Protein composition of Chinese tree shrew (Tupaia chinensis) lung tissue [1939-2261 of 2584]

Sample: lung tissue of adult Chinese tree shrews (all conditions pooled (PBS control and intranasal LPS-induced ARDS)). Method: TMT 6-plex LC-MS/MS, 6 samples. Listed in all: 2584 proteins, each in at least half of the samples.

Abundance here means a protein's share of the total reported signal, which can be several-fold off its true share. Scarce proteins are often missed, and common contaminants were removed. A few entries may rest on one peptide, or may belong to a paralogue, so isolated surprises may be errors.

TREES_T100004713 (Mitochondrial glutamate carrier 1): 63 ppm; TREES_T100001052 (Transportin-3): 63 ppm; TREES_T100017946 (Lipoprotein lipase): 63 ppm; TREES_T100008839 (EMC1_C domain-containing protein): 63 ppm; TREES_T100012027 (NADH dehydrogenase [ubiquinone] 1 alpha subcomplex subunit 6): 62 ppm; TREES_T100012360 (Mothers against decapentaplegic homolog): 62 ppm; TREES_T100002143 (Mannose-binding protein A): 62 ppm; TREES_T100001774 (ATP-dependent RNA helicase DDX19B): 62 ppm; TREES_T100008646 (Endoplasmic reticulum-Golgi intermediate compartment protein 3): 62 ppm; TREES_T100017506 (Myc target protein 1): 62 ppm; TREES_T100001694 (N-acetylgalactosamine-6-sulfatase): 62 ppm; TREES_T100018314 (Pentaxin): 62 ppm; TREES_T100009056 (Thioredoxin domain-containing protein 12): 61 ppm; TREES_T100005294 (Granzyme K): 61 ppm; TREES_T100004111 (Diamine acetyltransferase 2): 61 ppm; TREES_T100010461 (60S ribosomal protein L21): 61 ppm; TREES_T100002066 (Eukaryotic translation initiation factor 3 subunit G): 61 ppm; TREES_T100002858 (Leucyl-tRNA synthetase, cytoplasmic): 61 ppm; TREES_T100000857 (Gap junction protein): 61 ppm; TREES_T100007354 (Mitochondrial dicarboxylate carrier): 61 ppm; TREES_T100000478 (Beta-glucuronidase): 61 ppm; TREES_T100009430 (Fc receptor-like protein 1): 60 ppm; TREES_T100002437 (Tyrosine-protein phosphatase non-receptor type 23): 60 ppm; TREES_T100017501 (DUF89 domain-containing protein): 60 ppm; TREES_T100009226 (Netrin-4): 60 ppm; TREES_T100018746 (Zinc finger protein 592): 60 ppm; TREES_T100009965 (Ig lambda chain V-VI region EB4): 60 ppm; TREES_T100000793 (Pleckstrin homology-like domain family B member 2): 60 ppm.
TREES_T100009968 (Ig lambda chain V-I region BL2): 60 ppm; TREES_T100016486 (DUF1741 domain-containing protein): 60 ppm; TREES_T100001263 (Platelet-activating factor receptor): 60 ppm; TREES_T100011718 (Succinate-semialdehyde dehydrogenase, mitochondrial): 60 ppm; TREES_T100012475 (Solute carrier family 43 member 3): 60 ppm; TREES_T100017099 (Coagulation factor V): 60 ppm; TREES_T100014943 (Amyloid-like protein 2): 60 ppm; TREES_T100021574 (Ribosome maturation protein SBDS): 60 ppm; TREES_T100003788 (Kinesin-like protein): 60 ppm; TREES_T100012786 (Glutathione S-transferase theta-1): 59 ppm; TREES_T100001268 (ATPase inhibitor, mitochondrial): 59 ppm; TREES_T100006902 (Brain acid soluble protein 1): 59 ppm; TREES_T100013910 (Cytochrome c oxidase subunit 5A, mitochondrial): 59 ppm; TREES_T100013977 (Glutathione S-transferase Mu 1): 59 ppm; TREES_T100016548 (Protein bicaudal D like protein 1): 59 ppm; TREES_T100005175 (Acylglycerol kinase, mitochondrial): 59 ppm; TREES_T100004538 (Protein phosphatase 1B): 59 ppm; TREES_T100011556 (Nucleobindin-2): 59 ppm; TREES_T100010641 (Glia-derived nexin): 59 ppm; TREES_T100012841 (Mitochondrial import inner membrane translocase subunit TIM50): 59 ppm; TREES_T100003376 (Retinoblastoma-binding protein 5): 59 ppm; TREES_T100020328 (Protein TFG): 59 ppm; TREES_T100001949 (DnaJ like protein subfamily C member 13): 59 ppm; TREES_T100011593 (Rab GDP dissociation inhibitor beta): 58 ppm; TREES_T100008478 (RING finger protein 121): 58 ppm; TREES_T100006844 (NAD-dependent protein deacetylase): 58 ppm; TREES_T100003533 (Ras-related protein Rab-27A): 58 ppm; TREES_T100010146 (PDZ and LIM domain protein 7): 58 ppm.
TREES_T100006354 (Putative heat shock protein HSP 90-beta-3): 58 ppm; TREES_T100021312 (Twinfilin-1): 58 ppm; TREES_T100002293 (Cathepsin L1): 58 ppm; TREES_T100017820 (Apolipoprotein M): 58 ppm; TREES_T100011658 (Transmembrane channel-like protein): 57 ppm; TREES_T100017221 (Peptidylprolyl isomerase): 57 ppm; TREES_T100017213 (Legumain): 57 ppm; TREES_T100002171 (Serine/threonine-protein phosphatase 4 regulatory subunit 1): 57 ppm; TREES_T100002418 (Glutamine-rich protein 1): 57 ppm; TREES_T100011414 (AP complex subunit sigma): 57 ppm; TREES_T100018578 (Microtubule-associated protein RP/EB family member 2): 57 ppm; TREES_T100011953 (Putative 2-oxoglutarate dehydrogenase E1 component DHKTD1, mitochondrial): 57 ppm; TREES_T100006590 (COP9 signalosome complex subunit 5): 57 ppm; TREES_T100012735 (Pyruvate carboxylase): 57 ppm; TREES_T100012570 (Protein mago nashi like protein 2): 57 ppm; TREES_T100021502 (SH3 domain-containing YSC84-like protein 1): 57 ppm; TREES_T100006934 (ORM1-like protein): 57 ppm; TREES_T100003688 (Myotubularin-related protein 1): 57 ppm; TREES_T100002302 (Cleavage and polyadenylation specificity factor subunit 7): 57 ppm; TREES_T100010793 (Dedicator of cytokinesis protein 5): 57 ppm; TREES_T100018348 (Protein OS-9): 56 ppm; TREES_T100017818 (Allograft inflammatory factor 1): 56 ppm; TREES_T100005115 (60S ribosomal protein L13a): 56 ppm; TREES_T100014421 (Cerebellar degeneration-related protein 2): 56 ppm; TREES_T100011469 (Platelet-activating factor acetylhydrolase IB subunit gamma): 56 ppm; TREES_T100013137 (Deoxyuridine 5'-triphosphate nucleotidohydrolase, mitochondrial): 56 ppm; TREES_T100005537 (Acetyl-CoA carboxylase 1): 56 ppm; TREES_T100004554 (Multiple coagulation factor deficiency protein 2 like protein): 56 ppm.
TREES_T100016835 (Ig lambda chain V-III region SH): 56 ppm; TREES_T100014366 (Protein furry like protein): 56 ppm; TREES_T100000154 (Cingulin-like protein 1): 55 ppm; TREES_T100014173 (Dual specificity mitogen-activated protein kinase kinase 1): 55 ppm; TREES_T100018291 (Dual specificity protein phosphatase 23): 55 ppm; TREES_T100006885 (DmX-like protein 1): 55 ppm; TREES_T100014014 (Guanine nucleotide-binding protein G(K) subunit alpha): 55 ppm; TREES_T100018610 (Keratin, type I cytoskeletal 18): 55 ppm; TREES_T100020917 (Eukaryotic translation initiation factor 3 subunit I): 55 ppm; TREES_T100000450 (Integrin alpha-L): 54 ppm; TREES_T100015415 (Histone H2A): 54 ppm; TREES_T100018296 (Astrocytic phosphoprotein PEA-15): 54 ppm; TREES_T100018486 (Protein N-terminal asparagine amidohydrolase): 54 ppm; TREES_T100016077 (Focal adhesion kinase 1): 54 ppm; TREES_T100017283 (Pre-mRNA-processing factor 40 like protein A): 54 ppm; TREES_T100001796 (40S ribosomal protein S4): 54 ppm; TREES_T100011173 (Putative GTP-binding protein Parf): 54 ppm; TREES_T100011327 (Bifunctional 3'-phosphoadenosine 5'-phosphosulfate synthase 2): 54 ppm; TREES_T100019334 (Transcription factor p65): 54 ppm; TREES_T100011051 (UMP-CMP kinase): 54 ppm; TREES_T100000196 (Cartilage intermediate layer protein 1): 53 ppm; TREES_T100004398 (DnaJ like protein subfamily C member 7): 53 ppm; TREES_T100007115 (Nucleoporin NUP53): 53 ppm; TREES_T100016373 (Phospholipase A2): 53 ppm; TREES_T100016197 (Tyrosine-protein kinase): 53 ppm; TREES_T100018173 (60S acidic ribosomal protein P1): 53 ppm; TREES_T100011201 (Anaphase-promoting complex subunit 2): 53 ppm; TREES_T100002028 (Peptidyl-prolyl cis-trans isomerase): 53 ppm.
TREES_T100005770 (Myelin proteolipid protein): 53 ppm; TREES_T100007440 (Ubiquitin-conjugating enzyme E2 O): 53 ppm; TREES_T100017963 (DBC1 domain-containing protein): 53 ppm; TREES_T100007162 (Apoptotic chromatin condensation inducer in the nucleus): 53 ppm; TREES_T100000075 (Coronin): 52 ppm; TREES_T100020402 (Glycine cleavage system H protein): 52 ppm; TREES_T100008717 (TAR DNA-binding protein 43): 52 ppm; TREES_T100019581 (Ig lambda-2 chain V): 52 ppm; TREES_T100019160 (Nebulette): 52 ppm; TREES_T100011073 (Uveal autoantigen with coiled-coil domains and ankyrin repeats): 52 ppm; TREES_T100014748 (F-box-like/WD repeat-containing protein TBL1X): 52 ppm; TREES_T100019162 (Plexin domain-containing protein 2): 52 ppm; TREES_T100009512 (Septin-6): 52 ppm; TREES_T100016903 (Glutaredoxin-3): 52 ppm; TREES_T100006161 (Integral membrane protein 2B): 52 ppm; TREES_T100020564 (Zinc finger protein with KRAB and SCAN domains 5): 52 ppm; TREES_T100009948 (Coiled-coil domain-containing protein 42B): 52 ppm; TREES_T100015977 (Zinc finger protein 451): 52 ppm; FEN1 (Flap endonuclease 1): 52 ppm; TREES_T100014929 (Serine/threonine-protein kinase 38): 52 ppm; TREES_T100017107 (Arfaptin-1): 52 ppm; TREES_T100003355 (Hematopoietic progenitor cell antigen CD34): 51 ppm; TREES_T100018971 (Sedoheptulokinase): 51 ppm; TREES_T100006648 (Pleckstrin): 51 ppm; TREES_T100020851 (Nuclear pore complex protein Nup155): 51 ppm; TREES_T100013477 (Guanine nucleotide-binding protein subunit gamma): 51 ppm; TREES_T100005231 (Far upstream element-binding protein 1): 51 ppm; TREES_T100018624 (Sin3 histone deacetylase corepressor complex component SDS3): 51 ppm.
TREES_T100007079 (Sodium/calcium exchanger 1): 51 ppm; TREES_T100004796 (CLIP-associating protein 1): 51 ppm; TREES_T100005484 (Dehydrogenase/reductase SDR family member 11): 51 ppm; TREES_T100018946 (Methylmalonyl-CoA epimerase, mitochondrial): 51 ppm; TREES_T100002931 (Cholesteryl ester transfer protein): 51 ppm; TREES_T100012825 (IgGFc-binding protein): 51 ppm; TREES_T100010677 (Golgi integral membrane protein 4): 51 ppm; TREES_T100005988 (NADH dehydrogenase [ubiquinone] 1 beta subcomplex subunit 9): 51 ppm; TREES_T100011606 (60S ribosomal protein L9): 51 ppm; TREES_T100019053 (Endoplasmic reticulum aminopeptidase 2): 51 ppm; TREES_T100001715 (Neighbor of COX4): 51 ppm; TREES_T100010185 (Copine-3): 50 ppm; TREES_T100019840 (Ubiquitin-like modifier-activating enzyme ATG7): 50 ppm; TREES_T100019993 (Neuronal membrane glycoprotein M6-a): 50 ppm; TREES_T100010223 (Indoleamine 2,3-dioxygenase 1): 50 ppm; TREES_T100000254 (Vacuolar protein sorting-associated protein 4B): 50 ppm; TREES_T100006347 (Protein PRRC1): 50 ppm; TREES_T100014716 (Coatomer subunit epsilon): 50 ppm; TREES_T100017959 (Metalloendopeptidase): 50 ppm; TREES_T100011323 (Selenocysteine insertion sequence-binding protein 2-like protein): 50 ppm; TREES_T100017686 (Zinc finger RNA-binding protein): 49 ppm; TREES_T100007370 (Tubulin-specific chaperone D): 49 ppm; TREES_T100019766 (Dystrophin): 49 ppm; TREES_T100014006 (MRH domain-containing protein): 49 ppm; TREES_T100020967 (U5 small nuclear ribonucleoprotein 40 kDa protein): 49 ppm; TREES_T100019380 (Ubiquitin thioesterase): 49 ppm; TREES_T100004018 (Inorganic pyrophosphatase 2, mitochondrial): 49 ppm; TREES_T100000310 (Cadherin-11): 49 ppm.
TREES_T100010695 (HLA class II histocompatibility antigen gamma chain): 49 ppm; TREES_T100008544 (Breast carcinoma-amplified sequence 4): 49 ppm; TREES_T100018935 (Beta-hexosaminidase subunit alpha): 48 ppm; TREES_T100002608 (Proteasome endopeptidase complex): 48 ppm; TREES_T100006652 (Rho GTPase-activating protein 25): 48 ppm; TREES_T100014276 (Proteasomal ubiquitin receptor ADRM1): 48 ppm; TREES_T100014503 (DNA helicase): 48 ppm; TREES_T100010177 (Serine/threonine-protein kinase 10): 48 ppm; TREES_T100003127 (Abl interactor 2): 48 ppm; TREES_T100018039 (Zinc finger protein DZIP1L): 48 ppm; TREES_T100009405 (GTPase-activating protein and VPS9 domain-containing protein 1): 48 ppm; TREES_T100012320 (Asparagine synthetase [glutamine-hydrolyzing]): 48 ppm; TREES_T100001943 (Calcium-transporting ATPase type 2C member 1): 48 ppm; TREES_T100014348 (Ubiquitin-conjugating enzyme E2 variant 2): 48 ppm; TREES_T100013677 (Collagen alpha-1(X) chain): 48 ppm; TREES_T100016751 (Vascular non-inflammatory molecule 2): 48 ppm; TREES_T100020909 (Serine incorporator 2): 47 ppm; TREES_T100005260 (DnaJ like protein subfamily B member 4): 47 ppm; TREES_T100004503 (Alpha-N-acetylglucosaminidase): 47 ppm; TREES_T100021877 (Acyl-protein thioesterase 2): 47 ppm; TREES_T100013781 (Peptidyl-prolyl cis-trans isomerase FKBP11): 47 ppm; TREES_T100017991 (N-formyl peptide receptor 2): 47 ppm; TREES_T100019539 (Charged multivesicular body protein 2b): 47 ppm; TREES_T100004976 (BTB/POZ domain-containing protein KCTD12): 47 ppm; TREES_T100008224 (Isocitrate dehydrogenase): 47 ppm; TREES_T100016988 (Protein NipSnap like protein 1): 47 ppm; TREES_T100011140 (Prefoldin subunit 2): 47 ppm; TREES_T100013375 (Receptor-interacting serine/threonine-protein kinase 2): 47 ppm.
TREES_T100021132 (Myomesin-2): 47 ppm; TREES_T100003966 (Guanine nucleotide-binding protein-like 1): 47 ppm; TREES_T100006289 (Exocyst complex component 2): 47 ppm; TREES_T100008155 (Thrombomodulin): 47 ppm; TREES_T100006484 (Tumor necrosis factor receptor superfamily member 6): 47 ppm; TREES_T100006058 (Splicing factor 3A subunit 2): 47 ppm; TREES_T100020915 (Alpha-taxilin): 47 ppm; TREES_T100014857 (Radial spoke head protein 9 like protein): 46 ppm; TREES_T100020172 (ATP synthase subunit delta, mitochondrial): 46 ppm; TREES_T100006394 (Sorting nexin-12): 46 ppm; TREES_T100005674 (Transmembrane protein 11, mitochondrial): 46 ppm; TREES_T100007167 (Protein arginine N-methyltransferase 5): 46 ppm; TREES_T100010293 (Inter-alpha-trypsin inhibitor heavy chain H1): 46 ppm; TREES_T100021250 (Protein prune like protein): 46 ppm; TREES_T100019522 (Intersectin-1): 46 ppm; TREES_T100015584 (40S ribosomal protein S6): 46 ppm; TREES_T100020528 (Fragile X mental retardation syndrome-related protein 1): 46 ppm; TREES_T100007301 (Lethal(2) giant larvae protein like protein 2): 46 ppm; TREES_T100000468 (Integrin alpha-D): 46 ppm; TREES_T100011291 (Neutral amino acid transporter A): 46 ppm; TREES_T100013288 (Trafficking protein particle complex subunit 4): 46 ppm; TREES_T100020555 (Transformation/transcription domain-associated protein): 46 ppm; TREES_T100012401 (Nucleoporin p58/p45): 46 ppm; TREES_T100017881 (Tumor-associated calcium signal transducer 2): 46 ppm; TREES_T100000870 (Zinc finger BED domain-containing protein 4): 45 ppm; TREES_T100019563 (Eukaryotic translation initiation factor 4E type 2): 45 ppm; TREES_T100014853 (Tight junction-associated protein 1): 45 ppm; TREES_T100014154 (Mucin-1): 45 ppm.
TREES_T100013759 (Polypeptide N-acetylgalactosaminyltransferase): 45 ppm; TREES_T100015231 (Interferon regulatory factor 3): 45 ppm; TREES_T100013427 (40S ribosomal protein S6): 45 ppm; TREES_T100008243 (Plakophilin-4): 45 ppm; TREES_T100005468 (Myeloid leukemia factor 1): 45 ppm; TREES_T100012331 (Calcyclin-binding protein): 45 ppm; TREES_T100021649 (Ig kappa chain V-II region RPMI 6410): 45 ppm; SNRPD3 (Small nuclear ribonucleoprotein Sm D3): 44 ppm; TREES_T100011176 (TNF receptor-associated factor): 44 ppm; TREES_T100000772 (Alpha-adducin): 44 ppm; TREES_T100020631 (Epidermal growth factor receptor kinase substrate 8-like protein 1): 44 ppm; TREES_T100000078 (Sarcalumenin): 44 ppm; TREES_T100004281 (TBC1 domain family member 13): 44 ppm; TREES_T100006975 (Synaptic vesicle glycoprotein 2C): 44 ppm; TREES_T100014770 (Dedicator of cytokinesis protein 2): 44 ppm; TREES_T100011720 (Acyl-coenzyme A thioesterase 13): 44 ppm; TREES_T100004210 (F-actin-capping protein subunit beta): 44 ppm; TREES_T100016928 (Peroxisomal N(1)-acetyl-spermine/spermidine oxidase): 44 ppm; TREES_T100015117 (Peptidyl-tRNA hydrolase 2, mitochondrial): 43 ppm; TREES_T100007661 (Equilibrative nucleoside transporter 1): 43 ppm; TREES_T100021925 (Integrator complex subunit 3): 43 ppm; TREES_T100020870 (L-asparaginase): 43 ppm; TREES_T100014549 (Suppression of tumorigenicity 18 protein): 43 ppm; TREES_T100010055 (Syntaxin-binding protein 5): 43 ppm; TREES_T100007396 (Nuclear protein localization protein 4 like protein): 43 ppm; TREES_T100006669 (N-acetyl-D-glucosamine kinase): 43 ppm; TREES_T100012740 (39S ribosomal protein L11, mitochondrial): 43 ppm; TREES_T100019749 (DUF4392 domain-containing protein): 43 ppm.
TREES_T100005574 (Isochorismatase domain-containing protein 1): 43 ppm; TREES_T100004275 (Long-chain fatty acid transport protein 4): 43 ppm; TREES_T100000294 (Uncharacterized protein): 43 ppm; TREES_T100005669 (Dehydrogenase/reductase SDR family member 7B): 42 ppm; TREES_T100020174 (NADH dehydrogenase [ubiquinone] iron-sulfur protein 7, mitochondrial): 42 ppm; TREES_T100014506 (Selenocysteine-specific elongation factor): 42 ppm; TREES_T100008799 (Lysine-specific histone demethylase): 42 ppm; TREES_T100000894 (Mitogen-activated protein kinase): 42 ppm; TREES_T100020091 (Cdc42-interacting protein 4): 42 ppm; TREES_T100004079 (DNA-directed RNA polymerase subunit): 42 ppm; TREES_T100017750 (Ganglioside GM2 activator): 42 ppm; TREES_T100011967 (ADP-sugar pyrophosphatase): 42 ppm; TREES_T100020300 (Carboxymethylenebutenolidase like protein): 42 ppm; TREES_T100016637 (A-kinase anchor protein 13): 42 ppm; TREES_T100019767 (Dystrophin): 42 ppm; SRP54 (Signal recognition particle 54 kDa protein): 42 ppm; ASNA1 (ATPase ASNA1): 41 ppm; TREES_T100008026 (Proteasome inhibitor PI31 subunit): 41 ppm; TREES_T100001701 (Cytochrome b-245 light chain): 41 ppm; TREES_T100009781 (Protein FRG1): 41 ppm; TREES_T100017066 (Developmentally-regulated GTP-binding protein 1): 41 ppm; TREES_T100017491 (Protein-L-isoaspartate(D-aspartate) O-methyltransferase): 41 ppm; TREES_T100004945 (Ras-related protein Rab-18): 41 ppm; TREES_T100002881 (Casein kinase II subunit alpha): 41 ppm; TREES_T100016615 (Cytosolic phospholipase A2 gamma): 41 ppm; TREES_T100017376 (Xaa-Pro aminopeptidase 2): 41 ppm; TREES_T100018656 (Squamous cell carcinoma antigen recognized by T-cells 3): 41 ppm; TREES_T100000674 (Tubulin--tyrosine ligase-like protein 12): 41 ppm.
TREES_T100021085 (Rho guanine nucleotide exchange factor 7): 41 ppm; TREES_T100008206 (ADP-ribosylation factor-binding protein GGA1): 41 ppm; TREES_T100003805 (Lysophosphatidic acid receptor 1): 41 ppm; TREES_T100008015 (Signal-regulatory protein beta-1 isoform 3): 41 ppm; TREES_T100007604 (Ubiquitin domain-containing protein UBFD1): 41 ppm; TREES_T100001545 (Protein NipSnap like protein 3A): 41 ppm; TREES_T100009832 (Eukaryotic translation initiation factor 2A): 41 ppm; TREES_T100015751 (Dynamin-3): 41 ppm; TREES_T100019937 (Chromobox protein like protein 1): 40 ppm; TREES_T100017697 (Activated RNA polymerase II transcriptional coactivator p15): 40 ppm; TREES_T100001164 (DnaJ like protein subfamily B member 1): 40 ppm; TREES_T100004457 (60S ribosomal protein L23): 40 ppm; TREES_T100002061 (Ribonucleoprotein PTB-binding 1): 40 ppm; TREES_T100017475 (14-3-3 protein eta): 40 ppm; TREES_T100000399 (Nuclear factor 1 A-type): 40 ppm; TREES_T100018212 (Formin-binding protein 1): 40 ppm; TREES_T100020016 (Poly(RC)-binding protein 2): 40 ppm; TREES_T100003049 (Striatin): 40 ppm; TREES_T100020802 (2-acylglycerol O-acyltransferase 3): 39 ppm; TREES_T100006727 (Protein arginine N-methyltransferase 1): 39 ppm; TREES_T100012451 (Heterogeneous nuclear ribonucleoprotein G): 39 ppm; TREES_T100006063 (Guanine nucleotide-binding protein subunit alpha-15): 39 ppm; TREES_T100014287 (CUGBP Elav-like family member 1): 39 ppm; TREES_T100003770 (GRB2-associated-binding protein 1): 39 ppm; TREES_T100004496 (2',3'-cyclic-nucleotide 3'-phosphodiesterase): 39 ppm; TREES_T100019861 (Protein RER1): 39 ppm; TREES_T100012784 (Glutathione S-transferase theta-1): 39 ppm; TREES_T100004531 (Serine/threonine-protein phosphatase 6 regulatory ankyrin repeat subunit B): 39 ppm.
TREES_T100000618 (Tubulin alpha-1 chain): 39 ppm; TREES_T100002215 (Guanylate cyclase soluble subunit beta-1): 39 ppm; TREES_T100017542 (U6 snRNA-associated Sm-like protein LSm7): 38 ppm; TREES_T100010993 (Protein lin-7 like protein C): 38 ppm; TREES_T100019558 (Structural maintenance of chromosomes protein 2): 38 ppm; TREES_T100020891 (Nuclear RNA export factor 1): 38 ppm; TREES_T100001163 (NADH dehydrogenase [ubiquinone] 1 beta subcomplex subunit 7): 38 ppm; TREES_T100015868 (Transmembrane anterior posterior transformation protein 1): 38 ppm; TREES_T100020964 (Peflin): 38 ppm; TREES_T100020062 (DnaJ like protein subfamily B member 12): 37 ppm; TREES_T100005163 (Thromboxane-A synthase): 37 ppm; TREES_T100000553 (Trafficking protein particle complex subunit 3): 37 ppm; TREES_T100010614 (Charged multivesicular body protein 5): 37 ppm; TREES_T100018711 (Calcium and integrin-binding protein 1): 37 ppm; TREES_T100000795 (Transgelin): 37 ppm.